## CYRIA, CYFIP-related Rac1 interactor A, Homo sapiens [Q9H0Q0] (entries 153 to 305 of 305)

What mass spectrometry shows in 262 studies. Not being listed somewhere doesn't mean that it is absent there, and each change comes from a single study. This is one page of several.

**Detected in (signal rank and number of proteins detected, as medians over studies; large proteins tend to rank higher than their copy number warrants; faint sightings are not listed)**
  SKM-1 cells [no. 3500 of 6000 (1 study)]
  TT cells [no. 4000 of 8100 (1 study)]
  medulloblastoma tumor [no. 4100 of 8300 (1 study)]
  bone marrow plasma cells [no. 3500 of 5900 (1 study)]
  breast [no. 4000 of 7300 (1 study)]
  myocardium [no. 3600 of 6000 (1 study)]
  pelvis bone marrow [no. 3500 of 5500 (1 study)]
  skull [no. 3400 of 5100 (1 study)]
  soleus muscle [no. 3600 of 5800 (1 study)]
  LP-1 cells [no. 4400 of 8100 (1 study)]
  AML cells [no. 3900 of 6300 (2 studies, 3800 to 3900)]
  HT-1080 cells [no. 4500 of 8500 (2 studies, 3900 to 5100)]
  U937 cells [no. 4000 of 6800 (2 studies, 3700 to 4400)]
  peripheral blood leukemia cells [no. 3800 of 5600 (1 study)]
  GSC456 glioblastoma stem cells [no. 4200 of 7000 (1 study)]
  SKOV3-IP1 cells [no. 4000 of 6300 (1 study)]
  interventricular septum [no. 3700 of 5400 (1 study)]
  LPS141 cells [no. 4200 of 6600 (1 study)]
  MDA-MB-468 cells [no. 5500 of 11000 (1 study)]
  iPSC-derived endothelial cells [no. 4300 of 6700 (1 study)]
  OCI-AML2 cells [no. 4100 of 6100 (1 study)]
  U1 cells (Homo sapiens with Human immunodeficiency virus 1) [no. 4200 of 6400 (1 study)]
  EGI-1 cells [no. 4000 of 5800 (1 study)]
  thoracic aorta [no. 4400 of 6800 (1 study)]
  KBM-7 cells [no. 4700 of 7500 (1 study)]
  liver metastasis [no. 4600 of 7000 (1 study)]
  induced pluripotent stem cells [no. 5000 of 8000 (3 studies, 3600 to 6000)]
  embryonic stem cells [no. 5400 of 8900 (1 study)]
  foreskin fibroblasts [no. 5400 of 8800 (1 study)]
  ovarian tumor [no. 4900 of 7300 (1 study)]
  CD34+ hematopoietic stem/progenitor cells [no. 4800 of 7000 (1 study)]
  NCI-H929 cells [no. 5500 of 8500 (1 study)]
  kidney tubular epithelial cells [no. 6000 of 9200 (1 study)]
  Mast97 cells [no. 6000 of 8700 (1 study)]
  KCNR cells [no. 6100 of 8700 (1 study)]
  colorectal tumor [no. 6500 of 10000 (1 study)]

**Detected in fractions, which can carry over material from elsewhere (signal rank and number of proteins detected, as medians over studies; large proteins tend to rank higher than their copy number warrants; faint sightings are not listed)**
  fetal cortex cerebroids, insoluble extracellular matrix fraction [no. 280 of 2500 (1 study)]
  NGP cells, plasma membrane [no. 670 of 5500 (1 study)]
  rhabdomyosarcoma cells, membranes [no. 870 of 4500 (1 study)]
  fetal cortex cerebroids, cellular CHAPS-soluble fraction [no. 720 of 2700 (1 study)]
  angular gyrus, Sarkosyl-soluble fraction [no. 1100 of 4000 (1 study)]
  angular gyrus, sarkosyl-insoluble fraction [no. 1900 of 7500 (1 study)]

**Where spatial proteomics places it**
  cytosol (UniProt gives membrane) [U2OS cells, iNeurons]

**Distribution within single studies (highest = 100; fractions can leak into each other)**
  kidney cancer cell lines 100, biliary tract cancer cell lines 49, pleura cancer cell lines 47, haematopoietic and lymphoid cancer cell lines 34, down to soft tissue cancer cell lines 8
  SK-BR-3 cells 100, HCC1187 cells 45, HCC70 cells 27, LCC2 cells 24, down to BT-549 cells 15
  SUM185PE cells 100, MDA-MB-468 cells 60, HCC1599 cells 54, HCC2157 cells 39, down to MDA-MB-453 cells 26
  Kupffer cells 100, liver sinusoidal endothelial cells 60
  embryoid bodies 100, foreskin fibroblasts 41, embryonic stem cells 40
  ACHN cells 100, Caki-1 cells 25, A-498 cells 24, ECRF24 cells 14, down to Caki-2 cells 12
  Kasumi-10 cells 100, COG-LL-355h cells 93, MHH-CALL-4 cells 70, 380 cells 65, down to P12-ICHIKAWA cells 17
  COR-L24 cells 100, TT cells 80
  HUVEC 100, iPSC-derived endothelial cells 41, induced pluripotent stem cells 8
  SNU-182 cells 100, PH5CH hepatocytes 68, Hep3B cells 49, HuH-6 cells 41, down to HLE cells 24
  SNU-182 cells 100, PH5CM-LTb1 cells 80, PH5CH cells 68, PH5CH-LTm cells 66, down to HLE cells 24
  JHOC-5 cells 100, SK-OV-3 cells 36, NIH:OVCAR-3 cells 12
  MOLM-16 cells 100, NOMO-1 cells 45, K562 cells 25

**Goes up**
  TGS1 knockdown vs control shRNA — human acute myeloid leukaemia cells — 1.6× (n=3)
  24 h after induction vs uninduced, both DMSO vehicle — chromatin fraction of human BLaER1 cells — 3.7× (n=3)
  day 25 vs day 0 of differentiation — human cerebral organoids derived from stem cells — 1.5× (n=4)
  day 43 vs day 0 of differentiation — human cerebral organoids derived from stem cells — 1.5× (n=4)
  day 70 vs day 0 of differentiation — human cerebral organoids derived from stem cells — 2× (n=4)
  day 120 vs day 0 of differentiation — human cerebral organoids derived from stem cells — 2× (n=4)
  cortical organoids (IDMA medium) vs undifferentiated iPSCs — 10-week cortical organoids differentiated from human induced pluripotent stem cells vs human induced pluripotent stem cells (UCLiOO017-A-1 line) — quantified only in IDMA organoid (n=3)
  cortical organoids (BrainPhys medium) vs undifferentiated iPSCs — 10-week cortical organoids differentiated from human induced pluripotent stem cells vs human induced pluripotent stem cells (UCLiOO017-A-1 line) — quantified only in BrainPhys organoid (n=3)
  Torin vs DMSO — cultured human cells (FamC set) — 1.4× (n=4)
  Torin plus ATR inhibitor vs Torin alone — cultured human cells (FamC set) — 1.6× (n=4)
  14 days of differentiation (PBS) vs undifferentiated — human neural stem cells differentiated in culture for 14 days vs human neural stem cells in culture — 1.9× (n=3)
  embryoid body differentiation vs undifferentiated stem cells — embryoid bodies differentiated from human HS980 embryonic stem cells vs human HS980 embryonic stem cells — 2.5× (n=3)
  neoplastic parenchyma vs histologically healthy acinar parenchyma — microdissected parenchymal regions of pancreas from pancreatic ductal adenocarcinoma patients — 4× (n=9)
  5 µM FRB44 vs untreated — patient-derived GNS166 glioma stem cells cultured as adherent neural stem cell cultures — quantified only in FRB44 (n=4)
  5 µM FRB56 vs untreated — patient-derived GNS166 glioma stem cells cultured as adherent neural stem cell cultures — quantified only in FRB56 (n=4)
  YRDC knockdown vs control knockdown, both in high threonine medium — human GSC456 glioblastoma stem cells — 1.5× (n=4)
  ATP5F1B knockout vs wild type — human HEK293 cells — quantified only in ATP5F1B KO (n=3)
  chronic heat stress 39 °C for 4 days vs 37 °C, Hsp90β knockout — human HEK293T cells — 3.2× (n=3)
  14 days on 3D PDMS scaffolds vs day 0 — CD34-positive hematopoietic stem cells from mobilized peripheral blood of healthy donors, expanded in vitro — 1.6× (n=4)
  DMAG-17 (3 days) vs untreated — proliferative early-passage human IMR90 lung fibroblasts — 3.8× (n=3)
  serum starvation (0.01% FBS, 1 day) vs complete medium — proliferative early-passage human IMR90 lung fibroblasts — 2.4× (n=3)
  Ngn2-induced neurons (18 days) vs hiPSCs — human hiPSC-derived Ngn2-induced neurons vs human hiPSCs — 7.4× (n=2)
  day 1 vs day 0 of neuronal differentiation — H9 human embryonic stem cells differentiating into induced neurons by NGN2 induction — 1.6× (n=2)
  day 2 vs day 0 of neuronal differentiation — H9 human embryonic stem cells differentiating into induced neurons by NGN2 induction — 2.1× (n=2)
  day 4 vs day 0 of neuronal differentiation — H9 human embryonic stem cells differentiating into induced neurons by NGN2 induction — 1.9× (n=2)
  day 6 vs day 0 of neuronal differentiation — H9 human embryonic stem cells differentiating into induced neurons by NGN2 induction — 2.1× (n=2); this study has 3 more such comparisons
  day 7 of neuronal induction vs undifferentiated iPSCs — human iPSC-derived cells carrying doxycycline-inducible NGN2, cultured feeder-free — 3.7× (n=3)
  day 14 of neuronal induction vs undifferentiated iPSCs — human iPSC-derived cells carrying doxycycline-inducible NGN2, cultured feeder-free — 4.6× (n=3)
  iPSC-derived endothelial cells (day 21) vs undifferentiated iPSCs — human iPSC-derived endothelial cells vs human induced pluripotent stem cells — 4.2× (n=3)
  day 17 of differentiation vs day 0 — human induced pluripotent stem cells differentiated into keratinocytes in culture — 6.7× (n=5)
  IFNγ plus LPS vs IL-4 (48 h) — macrophages differentiated from human induced pluripotent stem cells — quantified only in M1 IFNγ+LPS (n=3)
  day 3 of neuronal differentiation vs undifferentiated iPSCs — human KOLF2.1J iPSCs differentiated into neurons in culture — 2.3× (n=5)
  day 7 of neuronal differentiation vs undifferentiated iPSCs — human KOLF2.1J iPSCs differentiated into neurons in culture — 5.3× (n=5)
  day 10 of neuronal differentiation vs undifferentiated iPSCs — human KOLF2.1J iPSCs differentiated into neurons in culture — 5.9× (n=5)
  day 14 of neuronal differentiation vs undifferentiated iPSCs — human KOLF2.1J iPSCs differentiated into neurons in culture — 5.1× (n=5); this study has 2 more such comparisons
  day 15 of differentiation vs day 0, wild type — human LUHMES cells differentiated towards neurons in culture — quantified only in WT day 15 (n=3)
  M1 polarization (LPS + IFN-gamma) vs M2 polarization (IL-4 + IL-13) — in vitro polarized macrophages derived from blood monocytes of healthy donors — 1.8× (n=3)
  IFN-γ (48 h) vs no IFN-γ, both with PTP4A1 siRNA — human NCI-H1944 lung adenocarcinoma cells — 1.3× (n=3)
  JNJ-64619178 plus indisulam (96 h) vs DMSO — human PSN1 pancreatic cancer cells — 2.8× (n=8)
  day 3 vs day 0 of neuronal induction, 2D culture — human ReNcell neural stem cells differentiated into neurons — 2.2× (n=2)
  day 8 vs day 0 of neuronal induction, 2D culture — human ReNcell neural stem cells differentiated into neurons — 2.6× (n=2)
  day 18 vs day 0 of neuronal induction, 2D culture — human ReNcell neural stem cells differentiated into neurons — 2.6× (n=2)
  day 3 vs day 0 of neuronal induction, 3D culture — human ReNcell neural stem cells differentiated into neurons — 1.7× (n=2); this study has 2 more such comparisons
  FLCN knockout vs FLCN wild-type — human RPTEC/TERT1 renal proximal tubular epithelial cells — quantified only in FLCN knockout (n=3)
  DOT1L inhibitor plus EZH2 inhibitor vs DMSO — human SU-DHL-6 diffuse large B cell lymphoma cells — 2× (n=4)
  day 60 vs day 40 — intact dorsal forebrain-enriched telencephalic organoids grown from human H9 embryonic stem cells — 2.4× (n=3)
  day 90 vs day 60 — intact dorsal forebrain-enriched telencephalic organoids grown from human H9 embryonic stem cells — 1.5× (n=3)
  2% DMSO vs N2B27 medium without DMSO — human naive pluripotent stem cells differentiated in 2D culture toward trophectoderm — 1.6×
  Nutlin-3a (24 h) vs DMSO, in parental cells — human U2OS osteosarcoma cells — 2.7× (n=10)
  EL133 vs Bardoxolone — human U2OS cells — 1.5× (n=4)
  aging vs control — human WI-38 fibroblast cells — 1.6×

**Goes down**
  influenza A virus infection (18 h) vs mock — human A549 cells — quantified only in mock (n=3)
  doxycycline-induced EWSR1-FLI1 knockdown vs untreated — human A673 Ewing sarcoma cells with doxycycline-inducible EWSR1-FLI1 shRNA — 1.6× (n=3)
  EBV infection (4 days) vs uninfected — primary B cells isolated from human peripheral blood and cultured — 3× (n=3)
  EBV infection (7 days) vs uninfected — primary B cells isolated from human peripheral blood and cultured — 8.3× (n=3)
  EBV infection (14 days) vs uninfected — primary B cells isolated from human peripheral blood and cultured — 20× (n=3)
  EBV infection (28 days) vs uninfected — primary B cells isolated from human peripheral blood and cultured — 18× (n=3)
  triple-negative breast tumor vs matched adjacent non-tumor tissue — surgically resected breast tissue from patients with triple-negative breast cancer — 1.6× (n=9)
  doxycycline-induced EWSR1-FLI1 knockdown vs untreated — human EW-7 Ewing sarcoma cells with doxycycline-inducible EWSR1-FLI1 shRNA — 1.5× (n=3)
  Alzheimer's disease (Braak 4-6) vs non-demented controls (Braak 0-3) — frontal cortex tissue homogenates from human donors — 1.6× (n=30)
  cerebral amyloid angiopathy vs non-demented controls (Braak 0-3) — frontal cortex tissue homogenates from human donors — 2.3× (n=5)
  TM9SF2 knockdown vs non-targeting shRNA control — human H460 lung cancer cells — 1.7× (n=3)
  FAM134A/B/C, TEX264 and CCPG1 quintuple knockout vs wild type — day-12 induced neurons derived from human H9 embryonic stem cells — 1.3× (n=3)
  passage 0 vs day 17 of differentiation — human induced pluripotent stem cells differentiated into keratinocytes in culture — 1.7× (n=5)
  imatinib-resistant ImR vs parental K562, both drug-free — human K562 chronic myeloid leukemia cells and their imatinib-resistant derivative ImR — 1.5× (n=4)
  M2 macrophages vs monocytes — monocyte-derived myeloid cells from healthy human blood donors vs monocytes from healthy human blood donors — 1.9× (n=3)
  M2a vs M1 polarization, both in 2D culture — human macrophages cultured on type I collagen — 2.8× (n=2)
  IGF1 supplementation vs none, day 3 of differentiation — primary human myotubes differentiated in culture from skeletal muscle myoblasts in serum-free medium — 1.6× (n=4)
  IGF1 supplementation vs none, day 5 of differentiation — primary human myotubes differentiated in culture from skeletal muscle myoblasts in serum-free medium — 1.7× (n=4)
  IGF1 supplementation vs none, day 7 of differentiation — primary human myotubes differentiated in culture from skeletal muscle myoblasts in serum-free medium — 2.1× (n=4)
  IGF1 supplementation vs none, day 8 of differentiation — primary human myotubes differentiated in culture from skeletal muscle myoblasts in serum-free medium — 1.9× (n=4); this study has 2 more such comparisons
  DOT1L inhibitor plus EZH2 inhibitor vs DMSO — human OCI-Ly18 diffuse large B cell lymphoma cells — 2× (n=4)
  RMC-7977 (168 h) vs DMSO — human PANC-1 pancreatic cancer cells — 2.4× (n=3)
  rosiglitazone vs DMSO (4 days) — in vitro differentiated human SGBS adipocytes — 2.2× (n=4)
  10 µM TBBPA vs DMSO (4 days) — in vitro differentiated human SGBS adipocytes — 3.6× (n=4)
  10 µM TCBPA vs DMSO (4 days) — in vitro differentiated human SGBS adipocytes — 3.8× (n=4)
  rosiglitazone vs DMSO (8 days) — in vitro differentiated human SGBS adipocytes — 3.7× (n=3); this study has 4 more such comparisons
  lapatinib plus human serum vs lapatinib alone — human SK-BR-3 breast cancer cells — 1.5× (n=2)
  laminar shear stress vs static — human umbilical vein endothelial cells (HUVEC) cultured under flow or static conditions — 1.5× (n=4)
  TBXT-inhibiting DARPin D4 vs control DARPin E3_5, both with non-targeting sgRNA — human UM-Chor1 chordoma cells expressing Cas9 — 1.7× (n=3)
  TBXT-inhibiting DARPin D4 vs control DARPin E3_5, both with IGFBP3 knockout — human UM-Chor1 chordoma cells expressing Cas9 — 1.6× (n=3)

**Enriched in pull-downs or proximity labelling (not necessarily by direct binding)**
  mEGFP-SEC22B pull-down vs mEGFP alone pull-down — GFP-Trap pull-downs from lentivirally transduced human HUVECs — 31× (n=3)
  galectin-9 IP vs isotype IgG IP — anti-galectin-9 immunoprecipitates from human monocyte-derived dendritic cells vs anti-IgG isotype control immunoprecipitates from human monocyte-derived dendritic cells — quantified only in Gal9 IP (n=3)
  surface biotinylation pull-down vs non-biotinylated control — KMT2A-rearranged B-cell precursor acute lymphoblastic leukemia patient-derived xenograft cells isolated from spleens of NSG mice — 3.9× (n=11)

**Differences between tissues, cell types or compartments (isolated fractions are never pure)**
  immune-enriched vs tumor-enriched cellular neighborhood — archival FFPE triple-negative breast cancer tissue, laser-microdissected cellular neighborhoods — 2.3× higher (n=4)
  isolated cerebral vessels vs bulk cortical tissue — cortical brain tissue of healthy adult humans — 2.3× lower (n=4)
  cortical plate vs ventricular zone — microdissected layers of human developing neocortex — 5× higher (n=4, technical repeats)
  immortalized HCMEC/D3 cells vs primary HBMVEC — Homo sapiens — 2.2× lower (n=3)
  HepG2 cells vs PH5CH hepatocytes — Homo sapiens — 2.2× lower (n=3)
  HLE cells vs PH5CH hepatocytes — Homo sapiens — 2.9× lower (n=3)
  HUVECs vs iPSCs — Homo sapiens — 12× higher (n=3)
  CD44-negative GLAST-negative oligodendrocyte-like cells vs CD44-positive GLAST-positive astrocyte-like cells — sorted cells of the IDH1-mutant astrocytoma-derived line LGG275 after growth factor withdrawal — 3.7× higher (n=3)
  hSYN1::dTomato+ neurons vs SOX2::EGFP+ progenitors at day 40 — Homo sapiens — 1.8× higher (n=3)
  hSYN1::dTomato+ neurons vs SOX2::EGFP+ progenitors at day 60 — Homo sapiens — 3.4× higher (n=3)
  hSYN1::dTomato+ neurons vs SOX2::EGFP+ progenitors at day 90 — Homo sapiens — 3.1× higher (n=3)
  hSYN1::dTomato+ neurons vs SOX2::EGFP+ progenitors at day 120 — Homo sapiens — 1.4× higher (n=3)
  fibroblast-like synoviocytes vs mesenchymal stromal cells — Homo sapiens — 24× higher (n=5)